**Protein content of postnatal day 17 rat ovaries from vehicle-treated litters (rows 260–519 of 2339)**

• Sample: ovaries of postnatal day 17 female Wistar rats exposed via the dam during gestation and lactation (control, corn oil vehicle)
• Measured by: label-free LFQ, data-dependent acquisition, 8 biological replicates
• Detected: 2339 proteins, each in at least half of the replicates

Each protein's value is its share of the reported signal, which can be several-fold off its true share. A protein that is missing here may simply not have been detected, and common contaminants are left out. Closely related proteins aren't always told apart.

Taldo1 (Transaldolase): 0.067%; Ogdh (2-oxoglutarate dehydrogenase complex component E1): 0.067%; Pa2g4 (Proliferation-associated protein 2G4): 0.067%; Psma1 (Proteasome subunit alpha type-1): 0.066%; Gstm5 (Glutathione S-transferase Mu 5): 0.066%; Prps2 (Ribose-phosphate pyrophosphokinase 2): 0.065%; Hsp90aa1 (Heat shock protein HSP 90-alpha): 0.065%; Psmb1 (Proteasome subunit beta type-1): 0.065%; Ddt (D-dopachrome decarboxylase): 0.064%; Gstt2 (Glutathione S-transferase theta-2): 0.064%; Vcl (Vinculin): 0.063%.
Cyc1 (Cytochrome c-1): 0.063%; Apex1 (DNA repair nuclease/redox regulator APEX1): 0.063%; Ephx1 (Epoxide hydrolase 1): 0.063%; Septin2 (Septin-2): 0.063%; Cct8 (T-complex protein 1 subunit theta): 0.063%; Septin7 (Septin-7): 0.063%; Igg-2a (Ig gamma-2A chain C region): 0.062%; Banf1 (Barrier-to-autointegration factor): 0.062%; Fus (Fus RNA binding protein): 0.062%; Hspg2 (Heparan sulfate proteoglycan 2): 0.062%; Ddx3y: 0.062%.
Cct4 (T-complex protein 1 subunit delta): 0.062%; Ptgr1 (Prostaglandin reductase 1): 0.062%; Rida (2-iminobutanoate/2-iminopropanoate deaminase): 0.062%; G6pdx (Glucose-6-phosphate 1-dehydrogenase): 0.061%; Slc25a4 (ADP/ATP translocase 1): 0.061%; Matr3 (Matrin-3): 0.061%; Nutf2 (Nuclear transport factor 2): 0.061%; Prelp (Prolargin): 0.061%; Dhx9 (RNA helicase): 0.061%; Hadh (Hydroxyacyl-coenzyme A dehydrogenase, mitochondrial): 0.06%; Kng1l1 (T-kininogen 2): 0.06%.
Plin3 (Perilipin): 0.06%; Slc25a3 (Solute carrier family 25 member 3): 0.06%; Rpl11 (Large ribosomal subunit protein uL5): 0.059%; Ddx5 (Probable ATP-dependent RNA helicase DDX5): 0.059%; Bgn (Biglycan): 0.059%; Sec23a (Protein transport protein SEC23): 0.059%; Vdac2 (Non-selective voltage-gated ion channel VDAC2): 0.059%; Gsn (Gelsolin): 0.059%; Lap3 (Cytosol aminopeptidase): 0.058%; Anxa1 (Annexin A1): 0.058%; Macroh2a1 (Core histone macro-H2A.1): 0.058%.
Snrnp200 (U5 small nuclear ribonucleoprotein 200 kDa helicase): 0.058%; Stip1 (Stress-induced-phosphoprotein 1): 0.058%; Psmb3 (Proteasome subunit beta type-3): 0.057%; Dld (Dihydrolipoyl dehydrogenase, mitochondrial): 0.057%; Rps9 (Small ribosomal subunit protein uS4): 0.057%; Hmgb1 (High mobility group protein B1): 0.057%; Sod2 (Superoxide dismutase [Mn], mitochondrial): 0.056%; Psmd2 (26S proteasome non-ATPase regulatory subunit 2): 0.056%; Ctsd (Cathepsin D): 0.056%; Serpina1 (Alpha-1-antiproteinase): 0.056%; Col1a1 (Collagen alpha-1(I) chain): 0.056%.
Fh (Fumarate hydratase, mitochondrial): 0.056%; Rps6 (Small ribosomal subunit protein eS6): 0.056%; Ddx1 (ATP-dependent RNA helicase DDX1): 0.055%; Hnrnpc (Heterogeneous nuclear ribonucleoprotein C): 0.055%; Hdlbp (Vigilin): 0.055%; Prpf19 (Pre-mRNA-processing factor 19): 0.055%; Aldh7a1 (Alpha-aminoadipic semialdehyde dehydrogenase): 0.054%; Nudt21 (Cleavage and polyadenylation specificity factor subunit 5): 0.054%; Fn1 (Fibronectin): 0.054%; Atp5f1c (ATP synthase F(1) complex subunit gamma, mitochondrial): 0.054%; Itih3 (Inter-alpha-trypsin inhibitor heavy chain H3): 0.054%.
Ttr (Transthyretin): 0.054%; Rps14 (Small ribosomal subunit protein uS11): 0.054%; Rnh1 (Ribonuclease inhibitor): 0.054%; Atp5pd (ATP synthase peripheral stalk subunit d, mitochondrial): 0.054%; Ogn (Mimecan): 0.053%; Ca3 (Carbonic anhydrase 3): 0.053%; Rps24 (Small ribosomal subunit protein eS24): 0.053%; Rps16 (Small ribosomal subunit protein uS9): 0.053%; Ppp1cb (Serine/threonine-protein phosphatase PP1-beta catalytic subunit): 0.052%; Lonp1 (Lon protease homolog, mitochondrial): 0.052%; H1-1 (Histone H1.1): 0.052%.
Ppa1 (inorganic diphosphatase): 0.051%; Actr1b (Beta-centractin): 0.051%; Hprt1 (Hypoxanthine-guanine phosphoribosyltransferase): 0.051%; Mest (Mesoderm-specific transcript homolog protein): 0.051%; Dpp7 (Dipeptidyl peptidase 2): 0.051%; Cbx3 (Chromobox 3): 0.05%; Cox5a (Cytochrome c oxidase subunit 5A, mitochondrial): 0.05%; Fbl (rRNA 2'-O-methyltransferase fibrillarin): 0.05%; Ube2i (SUMO-conjugating enzyme UBC9): 0.05%; Esd (S-formylglutathione hydrolase): 0.05%; Lrp1 (Prolow-density lipoprotein receptor-related protein 1): 0.049%.
Rpl24 (Large ribosomal subunit protein eL24): 0.049%; Ptbp3 (Polypyrimidine tract-binding protein 3): 0.049%; Uqcrc1 (Cytochrome b-c1 complex subunit 1, mitochondrial): 0.049%; Rpl12 (Large ribosomal subunit protein uL11): 0.049%; Uba6 (Ubiquitin-like modifier-activating enzyme 6): 0.049%; Sf3b1 (Splicing factor 3B subunit 1): 0.048%; Psma7 (Proteasome subunit alpha type-7): 0.048%; Pdia4 (Protein disulfide-isomerase A4): 0.048%; Ranbp1 (RAN binding protein 1): 0.047%; Slc25a1 (Tricarboxylate transport protein, mitochondrial): 0.047%; Tmpo (Lamina-associated polypeptide 2, isoform beta): 0.047%.
Psmd1 (26S proteasome non-ATPase regulatory subunit 1): 0.047%; Ube2n (Ubiquitin-conjugating enzyme E2 N): 0.047%; Eif3b (Eukaryotic translation initiation factor 3 subunit B): 0.047%; Psme1 (Proteasome activator complex subunit 1): 0.047%; Calb2 (Calretinin): 0.046%; Nap1l1 (Nucleosome assembly protein 1-like 1): 0.046%; Uqcrc2 (Cytochrome b-c1 complex subunit 2, mitochondrial): 0.046%; Vps35 (Vacuolar protein sorting-associated protein 35): 0.046%; Prdx4 (Peroxiredoxin-4): 0.046%; Btf3 (Transcription factor BTF3): 0.046%; Rpl27 (Large ribosomal subunit protein eL27): 0.046%.
Slc25a20 (Mitochondrial carnitine/acylcarnitine carrier protein): 0.046%; Pgls (6-phosphogluconolactonase): 0.046%; Flnb (Filamin B): 0.046%; Anp32a (Acidic leucine-rich nuclear phosphoprotein 32 family member A): 0.046%; Fgb (Fibrinogen beta chain): 0.046%; Psmd7 (Proteasome 26S subunit, non-ATPase 7): 0.046%; Rps27a/Uba52/Ubb/… (Ubiquitin-ribosomal protein eS31 fusion protein): 0.046%; Rpl10a (Large ribosomal subunit protein uL1): 0.045%; Gstt3: 0.045%; Cycs (Cytochrome c, somatic): 0.045%; Tubb2b (Tubulin beta-2B chain): 0.045%.
Nipsnap2 (Glioblastoma amplified sequence): 0.045%; Psme2 (Proteasome activator complex subunit 2): 0.044%; Adh5 (Alcohol dehydrogenase class-3): 0.044%; Eci1 (Enoyl-CoA delta isomerase 1, mitochondrial): 0.044%; Ptges3 (Prostaglandin E synthase 3): 0.044%; Ipo5 (Importin 5): 0.044%; Hbb-b1 (Globin a1): 0.043%; Mapre1 (Microtubule-associated protein RP/EB family member 1): 0.043%; Psmc4 (26S proteasome regulatory subunit 6B): 0.043%; Clic1 (Chloride intracellular channel protein 1): 0.043%; Lrpprc (Leucine-rich PPR motif-containing protein, mitochondrial): 0.043%.
Rpl30 (Large ribosomal subunit protein eL30): 0.043%; Rpl23 (Large ribosomal subunit protein uL14): 0.043%; Blmh (Bleomycin hydrolase): 0.043%; Eci2 (Enoyl-CoA delta isomerase 2): 0.043%; Ap2a2 (AP-2 complex subunit alpha-2): 0.043%; Rpl27a (Large ribosomal subunit protein uL15): 0.043%; Khsrp (Far upstream element-binding protein 2): 0.043%; Zp3 (Zona pellucida sperm-binding protein 3): 0.042%; Eif4a3 (Eukaryotic initiation factor 4A-III): 0.042%; Rps23 (Small ribosomal subunit protein uS12): 0.042%; Arf1 (ADP-ribosylation factor 1): 0.042%.
Rpl10 (Large ribosomal subunit protein uL16): 0.042%; Tubb6: 0.042%; Prmt1 (Protein arginine N-methyltransferase 1): 0.042%; H2az1 (Histone H2A.Z): 0.042%; Alad (Delta-aminolevulinic acid dehydratase): 0.041%; Rpn2 (Dolichyl-diphosphooligosaccharide--protein glycosyltransferase subunit 2): 0.041%; Cdc42 (Cell division control protein 42 homolog): 0.041%; Dhx15 (RNA helicase): 0.041%; Sptbn1 (Spectrin beta chain): 0.041%; Eif3m (Eukaryotic translation initiation factor 3 subunit M): 0.041%; Rps18 (Small ribosomal subunit protein uS13): 0.041%.
M0R4B8 (Pyruvate kinase): 0.041%; Eef1d (Elongation factor 1-delta): 0.04%; Psma6 (Proteasome subunit alpha type-6): 0.04%; Aldh6a1 (Methylmalonate-semialdehyde/malonate-semialdehyde dehydrogenase [acylating], mitochondrial): 0.04%; Acadm (Medium-chain specific acyl-CoA dehydrogenase, mitochondrial): 0.04%; Acat1 (Acetyl-CoA acetyltransferase, mitochondrial): 0.04%; Vdac3 (Non-selective voltage-gated ion channel VDAC3): 0.04%; Decr1 (2,4-dienoyl-CoA reductase [(3E)-enoyl-CoA-producing], mitochondrial): 0.04%; Pfkp (ATP-dependent 6-phosphofructokinase, platelet type): 0.04%; Iah1 (Isoamyl acetate-hydrolyzing esterase 1 homolog): 0.04%; Epb41l2 (Erythrocyte membrane protein band 4.1-like 2): 0.04%.
Uggt1 (UDP-glucose:glycoprotein glucosyltransferase 1): 0.04%; Nipsnap1 (Nipsnap homolog 1): 0.04%; G3bp1 (Ras GTPase-activating protein-binding protein 1): 0.039%; Lgals5 (Galectin-5): 0.039%; Lmna (Prelamin-A/C): 0.039%; Psma4 (Proteasome subunit alpha type-4): 0.039%; Syncrip (Heterogeneous nuclear ribonucleoprotein Q): 0.039%; Nit2 (Omega-amidase NIT2): 0.039%; Mt-co2 (Cytochrome c oxidase subunit 2): 0.039%; Scarb1 (Scavenger receptor class B member 1): 0.039%; Psmb7 (Proteasome subunit beta type-7): 0.039%.
Zp2 (Zona pellucida sperm-binding protein 2): 0.038%; Niban1 (Protein Niban 1): 0.038%; Rhoa (Transforming protein RhoA): 0.038%; Nap1l4 (Nucleosome assembly protein 1-like 4): 0.038%; Ube2l3: 0.038%; Nnt (NAD(P) transhydrogenase, mitochondrial): 0.038%; Add1 (Alpha-adducin): 0.038%; Rplp2 (Large ribosomal subunit protein P2): 0.038%; Acsf2 (Medium-chain acyl-CoA ligase ACSF2, mitochondrial): 0.038%; Por (NADPH--cytochrome P450 reductase): 0.038%; Rps11 (Small ribosomal subunit protein uS17): 0.038%.
Tgfbi (Transforming growth factor-beta-induced protein ig-h3): 0.038%; Rps19 (Small ribosomal subunit protein eS19): 0.038%; Acat2 (Acetyl-CoA acetyltransferase, cytosolic): 0.037%; Des (Desmin): 0.037%; Sf3a1 (Splicing factor 3A subunit 1): 0.037%; Ddb1 (DNA damage-binding protein 1): 0.037%; Pcna (Proliferating cell nuclear antigen): 0.037%; Fbn1 (Fibrillin-1): 0.037%; Cat (Catalase): 0.037%; Pfas (Phosphoribosylformylglycinamidine synthase): 0.037%; Mapk3 (Mitogen-activated protein kinase 3): 0.037%.
Rpl8 (Large ribosomal subunit protein uL2): 0.036%; Slc25a11 (Mitochondrial 2-oxoglutarate/malate carrier protein): 0.036%; Myo1c (Unconventional myosin-Ic): 0.036%; Postn: 0.036%; Rlc-a (Myosin regulatory light chain RLC-A): 0.036%; Sae1 (SUMO-activating enzyme subunit 1): 0.036%; Tufm (Elongation factor Tu, mitochondrial): 0.036%; Copb2 (Coatomer subunit beta'): 0.036%; Prkaca (cAMP-dependent protein kinase catalytic subunit alpha): 0.035%; Psma5 (Proteasome subunit alpha type-5): 0.035%; Ywhah (14-3-3 protein eta): 0.035%.
Ap2b1 (AP-2 complex subunit beta): 0.035%; Psma2 (Proteasome subunit alpha type-2): 0.035%; Ndrg2 (Protein NDRG2): 0.035%; Gstm7 (Glutathione S-transferase Mu 7): 0.035%; Mybbp1a (Myb-binding protein 1A): 0.035%; Hmgb2 (High mobility group protein B2): 0.035%; Hspg2: 0.034%; Ndufs1 (NADH-ubiquinone oxidoreductase 75 kDa subunit, mitochondrial): 0.034%; Septin9 (Septin-9): 0.034%; Rpl31 (Large ribosomal subunit protein eL31): 0.034%; Mthfd1 (C-1-tetrahydrofolate synthase, cytoplasmic): 0.034%.
Ctsb (Cathepsin B): 0.034%; Fkbp3 (Peptidyl-prolyl cis-trans isomerase): 0.034%; Ndufa9 (NADH dehydrogenase [ubiquinone] 1 alpha subcomplex subunit 9, mitochondrial): 0.034%; Inha (Inhibin alpha chain): 0.033%; Eif4g1 (Eukaryotic translation initiation factor 4 gamma 1): 0.033%; Pfn2 (Profilin-2): 0.033%; Capzb (F-actin-capping protein subunit beta): 0.033%; Hnrnpr (Heterogeneous nuclear ribonucleoprotein Q): 0.033%; Apoa4 (Apolipoprotein A-IV): 0.033%; Aifm1 (Apoptosis-inducing factor 1, mitochondrial): 0.033%; Rtcb (RNA-splicing ligase RtcB homolog): 0.033%.
Naxe (NAD(P)H-hydrate epimerase): 0.033%; Dnpep (Aspartyl aminopeptidase): 0.033%; Arhgap1 (Rho GTPase activating protein 1): 0.033%; Snrpd3 (Small nuclear ribonucleoprotein Sm D3): 0.033%; Nid1 (Nidogen 1): 0.033%; Zp1 (Zona pellucida sperm-binding protein 1): 0.033%; Psmd13 (26S proteasome non-ATPase regulatory subunit 13): 0.033%; Mcm7 (DNA helicase): 0.033%; Rpl13 (Large ribosomal subunit protein eL13): 0.033%; Mfap4 (Microfibril associated protein 4): 0.033%; Cox6b1: 0.033%.
Snu13 (NHP2-like protein 1): 0.032%; Vwa5a (von Willebrand factor A domain-containing protein 5A): 0.032%; Txnl1 (Thioredoxin-like protein 1): 0.032%; Nans (N-acetylneuraminate-9-phosphate synthase): 0.032%; Calu (Calumenin): 0.032%; Poglut3 (Protein O-glucosyltransferase 3): 0.032%; Dnaja2 (DnaJ homolog subfamily A member 2): 0.032%; Rpl38 (Large ribosomal subunit protein eL38): 0.032%; Col4a1 (Collagen type IV alpha 1 chain): 0.032%; Serpinc1 (Antithrombin-III): 0.031%; Gls (Glutaminase kidney isoform, mitochondrial): 0.031%.
Uba2 (SUMO-activating enzyme subunit 2): 0.031%; Actl6a (Actin-like protein 6A): 0.031%; Glo1 (Lactoylglutathione lyase): 0.031%; Serpinb6: 0.031%; Snrpd1: 0.031%; Actr2 (Actin-related protein 2): 0.031%; Ech1 (Delta(3,5)-Delta(2,4)-dienoyl-CoA isomerase, mitochondrial): 0.031%.